Tmem169, Transmembrane protein 169 in Mus musculus

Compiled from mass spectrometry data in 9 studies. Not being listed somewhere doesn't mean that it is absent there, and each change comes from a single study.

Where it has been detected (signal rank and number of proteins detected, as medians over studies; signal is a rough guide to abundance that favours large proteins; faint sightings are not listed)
• late 2-cell embryo [no. 2400 of 5200 (2 studies)]
• late 1-cell embryo [no. 2700 of 5200 (2 studies, 2200 to 3200)]
• cortical neurons [no. 4200 of 6900 (1 study)]
• kidney tubules [no. 4200 of 6600 (1 study)]
• primary neurons [no. 5400 of 9200 (1 study)]
• brain [no. 5700 of 9400 (3 studies, 5500 to 6600)]
• striatum [no. 6100 of 8800 (1 study)]
• kidney [no. 6900 of 11000 (1 study)]